# Plasmodium falciparum PF3D7_0529900 RING zinc finger protein, putative

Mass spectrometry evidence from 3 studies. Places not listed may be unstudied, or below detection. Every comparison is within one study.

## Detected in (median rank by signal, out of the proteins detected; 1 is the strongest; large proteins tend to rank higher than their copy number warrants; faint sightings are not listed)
* cultured cells	rank 2300 of 3800 (2 studies, 1900 to 2600)
* gametocytes	rank 2500 of 4300 (1 study)
* asexual blood stage (Plasmodium falciparum with Homo sapiens)	rank 3600 of 5900 (1 study)

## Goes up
* GD1 knockout vs wild type, day 3 — Plasmodium falciparum gametocytes in cultured human red blood cells — 1.8× (n=5)